# Mus musculus Foxc1 Forkhead box protein C1 [Q61572]

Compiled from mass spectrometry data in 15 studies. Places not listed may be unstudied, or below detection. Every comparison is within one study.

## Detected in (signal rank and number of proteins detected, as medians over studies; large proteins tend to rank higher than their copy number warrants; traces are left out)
  anterior presomitic mesoderm — rank 2800 of 7500 (1 study)
  posterior presomitic mesoderm — rank 2900 of 7400 (1 study)
  somites — rank 3100 of 7500 (1 study)
  fibroblasts — rank 2700 of 4800 (1 study)
  glomerulus — rank 3500 of 7400 (2 studies, 2500 to 4400)
  mIMCD3 cells — rank 3100 of 5400 (1 study)
  LM3 cells — rank 3200 of 5800 (1 study)
  CLU177 cells — rank 2800 of 4100 (1 study)
  thoracic aorta — rank 4700 of 7900 (1 study)
  embryonic fibroblasts — rank 4700 of 8000 (2 studies, 4400 to 5000)
  glomeruli — rank 5400 of 9700 (1 study)
  kidney glomerulus — rank 5500 of 8800 (1 study)

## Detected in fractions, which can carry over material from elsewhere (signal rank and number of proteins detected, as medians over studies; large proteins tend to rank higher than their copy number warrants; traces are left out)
  brain microvessels, microvascular fragments — rank 2000 of 9100 (1 study)

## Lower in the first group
  Elp3 knockout vs control, both DMSO — mouse EPP2 pancreatic cancer cells with doxycycline-induced Cas9 — 1.8× (n=5)
  50 nM rapamycin (40 h) vs DMSO in control cells — mouse EPP2 pancreatic cancer cells with doxycycline-induced Cas9 — 1.8× (n=5)
  50 nM rapamycin (40 h) vs DMSO in Ctu1 knockout cells — mouse EPP2 pancreatic cancer cells with doxycycline-induced Cas9 — 2× (n=5)
  4 weeks vs 1 week of age — kidney of C57BL/6J mice — 3.9× (n=10)

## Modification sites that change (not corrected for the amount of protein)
  S268 phosphorylation (Q61572): dexamethasone vs untreated, both insulin-stimulated — mouse 3T3-L1 adipocytes differentiated in culture — 2.5× higher (n=4)
  S270 phosphorylation (Q61572): dexamethasone vs untreated, both unstimulated — mouse 3T3-L1 adipocytes differentiated in culture — 6× higher (n=4)
  S274 phosphorylation (Q61572): dexamethasone vs untreated, both insulin-stimulated — mouse 3T3-L1 adipocytes differentiated in culture — 3.1× higher (n=4)
  S274 phosphorylation (Q61572): dexamethasone vs untreated, both unstimulated — mouse 3T3-L1 adipocytes differentiated in culture — 3.7× higher (n=4)
  S320 phosphorylation (Q61572): dexamethasone vs untreated, both insulin-stimulated — mouse 3T3-L1 adipocytes differentiated in culture — 2.1× higher (n=4)
  S320 phosphorylation (Q61572): dexamethasone vs untreated, both unstimulated — mouse 3T3-L1 adipocytes differentiated in culture — 2.7× higher (n=4)